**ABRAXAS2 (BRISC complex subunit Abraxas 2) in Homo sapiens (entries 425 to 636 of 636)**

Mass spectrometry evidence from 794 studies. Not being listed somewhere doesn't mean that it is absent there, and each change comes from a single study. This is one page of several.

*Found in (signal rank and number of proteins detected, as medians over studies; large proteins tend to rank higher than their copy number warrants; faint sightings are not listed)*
• D283 Med cells; #4300 of 9600 (1 study)
• EA.hy926 cells; #3900 of 7900 (2 studies, 3300 to 4500)
• MDA-MB-415 cells; #2800 of 4000 (1 study)
• brain endothelial cells; #4100 of 8500 (1 study)
• T47D cells; #3400 of 5700 (4 studies, 2400 to 4500)
• left atrium; #3200 of 5300 (1 study)
• brain organoids (Homo sapiens with Oropouche virus); #3200 of 5200 (1 study)
• skin tumor; #3600 of 6500 (1 study)
• pluripotent stem cells; #3400 of 5600 (1 study)
• cervical squamous cell carcinoma cells; #3600 of 6300 (1 study)
• iPSC-derived myoblasts; #3400 of 5700 (1 study)
• myotubes; #3100 of 4800 (1 study)
• cancer cell lines; #3800 of 6900 (2 studies, 3400 to 4100)
• U251 cells; #3700 of 6600 (2 studies)
• pancreas; #3600 of 6200 (3 studies, 2400 to 3800)
• stem cell-derived cerebral organoids; #3400 of 5600 (1 study)
• Calu-3 cells; #3900 of 7400 (2 studies, 3500 to 4300)
• coronary artery endothelial cells; #3100 of 4800 (2 studies, 3000 to 3200)
• OE33 cells; #3300 of 5500 (1 study)
• HPAF-II cells; #3200 of 4900 (1 study)
• A549 cells (Homo sapiens with Influenza B virus); #3300 of 5300 (1 study)
• ovarian carcinoma; #3000 of 4400 (1 study)
• head and neck squamous cell carcinoma tumor; #4400 of 9200 (1 study)
• intestinal epithelial cell monolayers; #3400 of 5500 (1 study)
• 143B cells; #3100 of 4500 (1 study)
• high-grade glioma; #3100 of 4600 (1 study)
• UT-7 cells; #3500 of 5900 (1 study)
• right atrium; #3300 of 5200 (2 studies, 3200 to 3400)
• umbilical vein endothelial cells; #3600 of 6200 (2 studies, 3400 to 3900)
• HMC3 cells; #4200 of 8100 (2 studies, 4100 to 4200)
• MEG-01 cells; #4000 of 7300 (2 studies, 3700 to 4200)
• cultured breast cell line; #3900 of 6900 (1 study)
• Huh7 cells (Homo sapiens with MERS coronavirus); #3800 of 6900 (1 study)
• KYSE-270 cells; #4200 of 8300 (1 study)
• astrocytes; #3500 of 5600 (1 study)
• astrocytes (Homo sapiens with Severe acute respiratory syndrome coronavirus 2); #3500 of 5600 (1 study)
• HBEC3-KT cells; #3200 of 4600 (1 study)
• HCCLM3 cells; #3600 of 5800 (1 study)
• 22Rv1 cells; #3500 of 5600 (6 studies, 1400 to 4200)
• hepatocytes; #3200 of 4800 (2 studies, 2900 to 3600)
• LNCaP cells; #3700 of 6300 (3 studies, 3500 to 4000)
• KM12 cells; #3500 of 5500 (2 studies, 2800 to 4200)
• colon organoids; #4100 of 7500 (1 study)
• GAMG cells; #3900 of 7000 (2 studies, 3900 to 4000)
• MEL202 R625G-DEG cells; #4200 of 7900 (1 study)
• glioma stem cells; #4400 of 8500 (2 studies, 4200 to 4600)
• HFF-1 cells; #3500 of 5400 (3 studies, 2000 to 3600)
• lung tumor; #3900 of 6800 (2 studies, 3100 to 4700)
• BT-474 cells; #4300 of 8000 (2 studies, 4000 to 4500)
• SEM cells; #4300 of 8100 (1 study)
• CaOV3 cells; #3400 of 5000 (1 study)
• transplanted colon organoids; #3300 of 4700 (1 study)
• LNCaP AI cells; #3900 of 6700 (1 study)
• K029A cells; #3900 of 6600 (1 study)
• sperm; #3400 of 5000 (3 studies, 2300 to 3500)
• DKFZ-BT66 cells; #3600 of 5700 (1 study)
• HAP1 cells; #4100 of 7100 (9 studies, middle half 3400 to 4400)
• RPE1 cells; #3500 of 5100 (2 studies, 3000 to 3900)
• retinal pigment epithelium; #4100 of 7100 (1 study)
• exocrine pancreas parenchyma; #3700 of 5900 (1 study)
• LP-1 cells; #4400 of 8100 (1 study)
• astrocytes (Homo sapiens with Human immunodeficiency virus 1 with Severe acute respiratory syndrome coronavirus 2); #3700 of 5600 (1 study)
• A549-ACE2 cells (Homo sapiens with Severe acute respiratory syndrome-related coronavirus); #3700 of 5700 (1 study)
• HT-29 cells; #4500 of 8300 (4 studies, 3800 to 4700)
• interventricular septum; #3600 of 5400 (1 study)
• Hs 578T cells; #3700 of 5500 (1 study)
• NCI-H1975 cells; #4400 of 7900 (1 study)
• colorectal cancer organoids; #3900 of 6400 (1 study)
• testis; #3800 of 5700 (1 study)
• Huh7 cells (Homo sapiens with SARS coronavirus); #4000 of 6500 (1 study)
• GSC456 glioblastoma stem cells; #4200 of 7000 (1 study)
• tumor pericytes; #3700 of 5600 (1 study)
• vertebra; #3800 of 5700 (1 study)
• embryoid bodies; #4300 of 7200 (1 study)
• breast; #4100 of 6600 (2 studies, 3300 to 4900)
• gastric cancer cell lines; #4400 of 7500 (1 study)
• BE(2)-C cells; #4400 of 7400 (1 study)
• fibroblasts (Homo sapiens with Human betaherpesvirus 5); #4200 of 6900 (1 study)
• WM239A cells; #4300 of 7200 (1 study)
• iPSC-derived cardiac cells; #4200 of 6800 (1 study)
• foreskin fibroblasts; #4400 of 7200 (1 study)
• organotypic epidermis; #4300 of 6700 (1 study)
• BT-20 cells; #4900 of 8100 (1 study)
• valve interstitial cells; #4800 of 7600 (1 study)
• COR-L24 cells; #5100 of 8500 (1 study)
• EBC-1 cells; #4800 of 7100 (1 study)
• SU.86.86 cells; #5200 of 7900 (1 study)

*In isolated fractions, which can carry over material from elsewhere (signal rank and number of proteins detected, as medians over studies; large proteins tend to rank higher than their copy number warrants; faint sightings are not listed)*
• Jurkat cells, extracellular vesicles; #130 of 3600 (1 study)
• hippocampus, RIPA buffer extract; #260 of 4200 (1 study)
• hippocampus, lysis buffer extract; #340 of 4300 (1 study)
• fibroblasts, cytosol; #820 of 6100 (1 study)
• fibroblasts, cytosol (Homo sapiens with Murine respirovirus); #860 of 5900 (1 study)
• HBEC34-KT cells, culture medium; #1000 of 5000 (1 study)
• IMR-90 cells, insoluble fraction; #1700 of 7300 (1 study)
• engineered vascular tissue, ECM-enriched extract (guanidine); #2100 of 7800 (1 study)

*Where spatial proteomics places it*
• cytosol; U2OS cells, Flp-In 293 cells, HEK293 cells, SGBS adipocytes, SGBS preadipocytes, THP-1 cells, iNeurons, iPSC-CMs, A549 cells

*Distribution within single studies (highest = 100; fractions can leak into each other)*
• HCC1937 cells 100, SK-BR-3 cells 79, LCC2 cells 77, HCC70 cells 71, down to BT-549 cells 53
• Mono-Mac-6 cells 100, ME-1 cells 93, SIG-M5 cells 89, Kasumi-1 cells 88, down to UT-7 cells 39
• A375 cells 100, SK-MEL-1 cells 65, SH-4 cells 53, RPMI-7951 cells 53, down to SK-MEL-3 cells 33
• TT cells 100, KYSE-270 cells 59, COR-L24 cells 38, SU.86.86 cells 27
• SNU-387 cells 100, HLE cells 76, PH5CH hepatocytes 60, SNU-182 cells 49, down to HuH-6 cells 29
• MIA PaCa-2 cells 100, AsPC-1 cells 80, Panc 10.05 cells 75, PANC-1 cells 75, down to HPAC cells 57
• SNU-387 cells 100, PH5CH-LTm cells 85, PH5CM-LTb1 cells 78, HLE cells 77, down to Huh-6 cells 30
• OVSAHO cells 100, ES-2 cells 78, NIH:OVCAR-3 cells 75, SK-OV-3 cells 71, down to CaOV3 cells 39
• fractions of neural stem cells: cytosol 100, whole 86, nucleus 22

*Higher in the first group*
• dBET6-resistant vs parental, in human A1847 ovarian cancer cells: 1.6× (n=4)
• SARS-CoV-2 infection (24 h) vs mock, in human Calu-3 cells: 1.4× (n=3)
• day 70 vs day 0 of differentiation, in human cerebral organoids derived from stem cells: 1.5× (n=4)
• day 120 vs day 0 of differentiation, in human cerebral organoids derived from stem cells: 1.7× (n=4)
• cortical organoids (IDMA medium) vs undifferentiated iPSCs, in 10-week cortical organoids differentiated from human induced pluripotent stem cells vs human induced pluripotent stem cells (UCLiOO017-A-1 line): 2× (n=3)
• embryoid bodies vs iPSCs, in embryoid bodies differentiated from human hi12 iPSCs vs human hi12 induced pluripotent stem cells: 1.4× (n=3)
• ATP5MG-tFT vs ILE-Deg-tFT expression, in human HEK293 Flp-In T-REx cells: 1.7× (n=4)
• sodium butyrate (0.5 mM, 5 days) vs undifferentiated, in human HL-60 clone 15 cells: 1.8× (n=4)
• dengue virus 2 infection vs mock, in empty-vector control cells, in human Huh7.5 hepatoma cells transduced with lentivirus: 1.8× (n=5)
• day 6 vs day 0 of neuronal differentiation, in H9 human embryonic stem cells differentiating into induced neurons by NGN2 induction: 1.5× (n=2)
• day 8 vs day 0 of neuronal differentiation, in H9 human embryonic stem cells differentiating into induced neurons by NGN2 induction: 1.7× (n=2)
• day 10 vs day 0 of neuronal differentiation, in H9 human embryonic stem cells differentiating into induced neurons by NGN2 induction: 1.8× (n=2)
• day 12 vs day 0 of neuronal differentiation, in H9 human embryonic stem cells differentiating into induced neurons by NGN2 induction: 1.9× (n=2)
• 9 days of differentiation vs undifferentiated iPSCs, in human iPSC-derived NGN2-induced glial-free excitatory neurons (igNeurons) differentiated from iPSCs: 1.7× (n=3)
• day 40 neurons vs undifferentiated iPSCs, in human iPSC-derived NGN2-induced glial-free excitatory neurons (igNeurons) differentiated from iPSCs: 1.8× (n=3)
• day 7 of neuronal induction vs undifferentiated iPSCs, in human iPSC-derived cells carrying doxycycline-inducible NGN2, cultured feeder-free: 2× (n=3)
• day 14 of neuronal induction vs undifferentiated iPSCs, in human iPSC-derived cells carrying doxycycline-inducible NGN2, cultured feeder-free: 2× (n=3)
• day 10 of neuronal differentiation vs undifferentiated iPSCs, in human KOLF2.1J iPSCs differentiated into neurons in culture: 1.8× (n=5)
• day 14 of neuronal differentiation vs undifferentiated iPSCs, in human KOLF2.1J iPSCs differentiated into neurons in culture: 2× (n=5)
• day 21 of neuronal differentiation vs undifferentiated iPSCs, in human KOLF2.1J iPSCs differentiated into neurons in culture: 1.8× (n=5)
• day 28 of neuronal differentiation vs undifferentiated iPSCs, in human KOLF2.1J iPSCs differentiated into neurons in culture: 1.9× (n=5)
• chronic BRAF-inhibitor resistant vs parental, both DMSO-treated, in human K029A melanoma cells: 1.3× (n=3)
• severe alcohol-related hepatitis vs healthy liver, in RIPA-soluble protein fraction of human liver tissue: 1.6× (n=11)
• day 15 of differentiation vs day 0, wild type, in human LUHMES cells differentiated towards neurons in culture: 1.8× (n=3)
• doxycycline-induced EWSR1-FLI1 knockdown vs untreated, in human MHH-ES-1 Ewing sarcoma cells with doxycycline-inducible EWSR1-FLI1 shRNA: 1.7× (n=3)
• day 8 vs day 0 of neuronal induction, 2D culture, in human ReNcell neural stem cells differentiated into neurons: 1.5× (n=2)
• day 18 vs day 0 of neuronal induction, 2D culture, in human ReNcell neural stem cells differentiated into neurons: 1.4× (n=2)
• abrocitinib 4 weeks vs before treatment, lesional skin, in skin tape strips from adults with moderate-to-severe atopic dermatitis, abrocitinib arm: 1.9× (n=11)
• LPS + IFNγ (48 h) vs PBS control, in PMA-differentiated human THP-1 macrophages: 3.5× (n=4)

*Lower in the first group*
• PRDX6 knockdown vs control siRNA, in human A549 lung carcinoma cells: quantified only in Control (n=3)
• EBV infection (2 days) vs uninfected, in primary B cells isolated from human peripheral blood and cultured: 1.4× (n=3)
• EBV infection (4 days) vs uninfected, in primary B cells isolated from human peripheral blood and cultured: 1.5× (n=3)
• EBV infection (7 days) vs uninfected, in primary B cells isolated from human peripheral blood and cultured: 1.4× (n=3)
• EBV infection (14 days) vs uninfected, in primary B cells isolated from human peripheral blood and cultured: 1.4× (n=3)
• EBV infection (28 days) vs uninfected, in primary B cells isolated from human peripheral blood and cultured: 1.5× (n=3)
• bone marrow (immature) reticulocytes vs circulating reticulocytes, in human bone marrow reticulocytes vs human circulating reticulocytes isolated from peripheral blood: 2.8× (n=4)
• 60 days of differentiation vs undifferentiated stem cells, in human neocortex-derived neuroepithelial stem cell cultures: 1.8× (n=3)
• narciclasine (24 h) vs DMSO, in human HMC3 microglial cells: 1.8× (n=3)
• Torin2 (24 h) vs DMSO, in human HMC3 microglial cells: 1.5× (n=3)
• iPSC 201B7 vs parental dermal fibroblasts, in human induced pluripotent stem cells 201B7 vs human dermal fibroblasts HDF1388 in culture: 1.7× (n=3)
• day 7 of differentiation vs day 0 iPSCs, in human Ff-I01 iPSCs differentiated into hepatocyte-like cells in 2D culture: 1.4× (n=3)
• day 17 of differentiation vs day 0 iPSCs, in human Ff-I01 iPSCs differentiated into hepatocyte-like cells in 2D culture: 1.9× (n=2)
• LNCaP prostate cancer cells vs benign RWPE-1 cells, both in MEM, in human LNCaP prostate cancer cells vs human RWPE-1 benign prostate epithelial cells: 2.2× (n=3)
• acinar cell carcinoma vs normal, in formalin-fixed paraffin-embedded pancreas tissue from people: 3.9× (n=9)
• pancreatoblastoma vs normal, in formalin-fixed paraffin-embedded pancreas tissue from people: 3.5× (n=9)
• 500 nM brequinar (7 days) vs DMSO, in human PaTu-8902 pancreatic cancer cells: 1.6× (n=3)
• PC3 prostate cancer cells vs benign RWPE-1 cells, both in MEM, in human PC3 prostate cancer cells vs human RWPE-1 benign prostate epithelial cells: 1.6× (n=3)
• reconditioning with whole blood vs decellularized, in tissue-engineered human veins: 1.6× (n=15)

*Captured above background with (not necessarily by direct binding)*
• heparin pull-down vs biotin alone, in pull-downs with NeutrAvidin beads from lysates of human bone marrow stromal cells: quantified only in heparin (n=5)
• N-terminally tagged ULK1 proximity labeling vs HA-miniTURBO-GFP, in miniTURBO proximity-labeling pull-downs from human cells stably expressing HA-miniTURBO constructs: 3.3× (n=3)
• N-terminally tagged ATG13 proximity labeling vs HA-miniTURBO-GFP, in miniTURBO proximity-labeling pull-downs from human cells stably expressing HA-miniTURBO constructs: 3.1× (n=3)
• RAF1-TurboID vs GFP-TurboID, both in full medium, in streptavidin pull-downs of biotinylated proteins from human cells with doxycycline-inducible TurboID fusions: 2.1× (n=3)
• RAF1-TurboID vs GFP-TurboID, both amino acid starved for 30 min, in streptavidin pull-downs of biotinylated proteins from human cells with doxycycline-inducible TurboID fusions: 2.1× (n=3)
• RAF1 catalytic domain-TurboID vs GFP-TurboID, both in full medium, in streptavidin pull-downs of biotinylated proteins from human cells with doxycycline-inducible TurboID fusions: 2.6× (n=3)
• RAF1 catalytic domain-TurboID vs GFP-TurboID, both serum starved for 20 h, in streptavidin pull-downs of biotinylated proteins from human cells with doxycycline-inducible TurboID fusions: 2.3× (n=3)
• RAF1 catalytic domain-TurboID vs GFP-TurboID, both amino acid starved for 30 min, in streptavidin pull-downs of biotinylated proteins from human cells with doxycycline-inducible TurboID fusions: 3.1× (n=3)
• FLAG-TurboID-UPF1 vs FLAG-TurboID alone, in SMG7 knockout cells with SMG5 knockdown, in streptavidin pull-downs of biotinylated proteins from human Flp-In T-REx 293 cells expressing FLAG-TurboID constructs: quantified only in UPF1 KO+SMG5 KD (n=3)
• miniTurbo-NEDD4-1 proximity labeling vs miniTurbo alone, in streptavidin pull-downs of biotinylated proteins from human T-REx Flp-In HEK293 cells expressing Flag-miniTurbo: 2.6× (n=2)
• ubiquitin bait vs empty beads, in affinity enrichments from human HEK293 cell extracts: 40× (n=3)
• pS65-ubiquitin bait vs empty beads, in affinity enrichments from human HEK293 cell extracts: 17× (n=3)
• non-hydrolyzable pS65-ubiquitin bait vs empty beads, in affinity enrichments from human HEK293 cell extracts: 22× (n=3)
• RNPS1 RRM-TurboID vs NLS-TurboID control, in streptavidin pull-downs of biotinylated proteins from human HEK293 Flp-In T-REx cells expressing FLAG-TurboID constructs: quantified only in RNPS1 RRM (n=4)
• SLC4A3 pull-down vs GFP alone, in StrepTactin pull-downs from doxycycline-induced human HEK 293 cells overexpressing a Strep-HA-tagged bait: quantified only in SLC4A3 (n=2)
• EGFP-MAST1 truncation mast27 pull-down vs EGFP alone, in GFP-Trap pull-downs from human HEK293 cells overexpressing EGFP-tagged constructs: quantified only in MAST1 trunc 27 (n=3)
• EGFP-MAST1 truncation mast116 pull-down vs EGFP alone, in GFP-Trap pull-downs from human HEK293 cells overexpressing EGFP-tagged constructs: quantified only in MAST1 trunc 116 (n=3)
• EGFP-MAST1 truncation mast168 pull-down vs EGFP alone, in GFP-Trap pull-downs from human HEK293 cells overexpressing EGFP-tagged constructs: quantified only in MAST1 trunc 168 (n=3)
• HA-miniTurboID-DPP9 pull-down vs DPP9 knockout cells without bait, in streptavidin pull-downs of biotinylated proteins from human HEK293 DPP9 knockout Flp-In T-REx cells: quantified only in mTB-DPP9 bait (n=3)
• TurboID-RNF10 (24 h) pull-down vs TurboID-eGFP (6 h induction) pull-down, in streptavidin pull-downs of biotinylated proteins from human HEK293 Flp-In cells expressing TurboID-RNF10 vs streptavidin pull-downs of biotinylated proteins from human HEK293 Flp-In cells expressing TurboID-eGFP: 2.3× (n=3)
• Strep-tagged ubiquitin pull-down vs empty beads, in Strep-Tactin pull-downs from human HEK293T whole cell extract: quantified only in Ub wild type (n=3)
• ATG7(2) pull-down vs empty vector pull-down, in anti-FLAG pull-downs from human Huh7 cells: quantified only in ATG7(2) bait (n=3)
• UltraID-MALT1 wild type vs UltraID-P2A-MALT1 control, in streptavidin pull-downs of biotin-labelled proteins from MALT1-knockout Jurkat cells reconstituted with UltraID constructs: quantified only in UltraID-MALT1 wt (n=3)
• IFNAR2-TurboID vs Lyn11-GFP-TurboID, both with IFN-α2 for 60 min, in streptavidin pull-downs of biotinylated proteins from human MRC-5/hTERT lung fibroblasts expressing TurboID fusions: quantified only in IFNAR2 60 min (n=3)
• TurboID-TRIM52 pull-down vs TurboID-EGFP pull-down, both untreated, in streptavidin pull-downs of biotinylated proteins from human RKO cells expressing TurboID-TRIM52 vs streptavidin pull-downs of biotinylated proteins from human RKO cells expressing TurboID-EGFP: 2.7× (n=3)
• TurboID-CSN5 with biotin vs without biotin, in streptavidin pull-downs from human RPMI8226 cells expressing TurboID-CSN5: 4.6× (n=3)
• ubiquitin bait vs empty beads, in affinity enrichments from human SH-SY5Y cell extracts: quantified only in Ub (n=3)
• TurboID-TAp53γ pull-down vs TurboID alone, in streptavidin pull-downs from human U2OS Flp-In T-REx cells expressing TurboID fusions, induced with tetracycline for 24 h: 2.3× (n=3)
• APEX2-ULK1 wild type vs APEX2 alone, both tethered to mitochondria, in APEX2 proximity-labelling streptavidin pull-downs from human U2OS Flp-In T-REx cells expressing mitochondria-anchored FRB-FIS1: 3.3× (n=3)

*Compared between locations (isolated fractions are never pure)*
• density fraction 7 (mitochondria-enriched EVs) vs fraction 4 (endo-lysosomal-enriched EVs), in extracellular vesicles isolated by density gradient from postmortem brain tissue of individuals with Alzheimer's disease: 1.8× lower (n=8)
• nucleus vs cytosol, resting cells, in Homo sapiens CD4+ T cells: 4.8× lower (n=3)
• membrane/organelle fraction vs cytosol, resting cells, in Homo sapiens CD4+ T cells: 3.7× lower (n=3)
• isolated cerebral vessels vs bulk cortical tissue, in cortical brain tissue of healthy adult humans: 3.7× lower (n=4)
• cultured fibroblasts vs cultured keratinocytes, in Homo sapiens: 3.5× higher (n=5)
• supermeres vs extracellular vesicle pellet, 2D culture, in conditioned medium of human DiFi colorectal cancer cells: 4.2× lower (n=3)
• supermeres vs extracellular vesicle pellet, 3D culture, in conditioned medium of human DiFi colorectal cancer cells: quantified only in EV pellet 3D (n=3)
• foreskin fibroblasts vs H9 embryonic stem cells, in Homo sapiens: 1.4× higher (n=3)
• foreskin fibroblasts vs HS980 embryonic stem cells, in Homo sapiens: 1.7× higher (n=3)
• nuclear fraction vs cytoplasmic fraction, in Homo sapiens HEK293F cells: 3.4× lower (n=4)
• HepG2 cells vs PH5CH hepatocytes, in Homo sapiens: 2× lower (n=3)
• HT-29 cells vs iPSCs, in Homo sapiens: 1.5× higher (n=3)
• hiPS cells vs HEK293 cells, both carrying inducible KRAB-dCas9, in Homo sapiens: 3.3× lower (n=3)
• KURAMOCHI vs OVSAHO cells, in Homo sapiens: 1.8× lower (n=6)
• nucleus vs whole cell input, in human neural stem cells: 3.7× lower (n=4)
• nucleus vs cytosol, in human neural stem cells: 4.5× lower (n=4)

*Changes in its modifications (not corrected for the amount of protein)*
• K229 ubiquitylation (GlyGly on lysine) (Q15018): atrial fibrillation vs sinus rhythm, in left atrial appendage tissue of patients undergoing cardiac valve surgery: 2.4× higher (n=3)
• S159 phosphorylation (Q15018): 10% serum (10 min) vs untreated, in human cardiac myocytes (HCM) in culture: 4.2× lower (n=4)
• S272 phosphorylation (Q15018): 10% serum (10 min) vs untreated, in human ML-1 cells: 19× higher (n=4)
• S274 phosphorylation (Q15018): okadaic acid vs untreated, in human retinal pigment epithelial cells: 1.3× higher (n=3)
• S280 phosphorylation (Q15018): 10% serum (10 min) vs untreated, in human cardiac myocytes (HCM) in culture: 2.7× higher (n=4)
• S280 phosphorylation (Q15018): 10% serum (10 min) vs untreated, in human DLD-1 cells: 1.7× higher (n=4)
• S280 phosphorylation (Q15018): 10% serum (10 min) vs untreated, in human ML-1 cells: 1.6× higher (n=4)
• S280 phosphorylation (Q15018): SCF (8 min) vs untreated, in human skin-derived mast cells cultured from skin: 4× higher (n=3)
• S280 phosphorylation (Q15018): SCF (30 min) vs untreated, in human skin-derived mast cells cultured from skin: 7.3× higher (n=3)
• S280 phosphorylation (Q15018): SCF (8 min) vs untreated, in human skin-derived mast cells cultured from foreskin tissue: 4× higher (n=3)
• S280 phosphorylation (Q15018): SCF (30 min) vs untreated, in human skin-derived mast cells cultured from foreskin tissue: 7.3× higher (n=3)
• Y342 phosphorylation (Q15018): 30 min anti-IgM stimulation vs unstimulated, both with DMSO solvent, in human BL-2 Burkitt lymphoma cells: 2.2× higher (n=2)
• Y342 phosphorylation (Q15018): regorafenib, selumetinib, vemurafenib and GDC-0994 combination vs vehicle, in human SW620 colorectal carcinoma cells: 1.9× lower (n=2)
• Y342 phosphotyrosine (Q15018): BTK L528W vs wild-type BTK, both DMSO-treated, in human TMD8 lymphoma cells expressing BTK: 1.8× higher (n=2)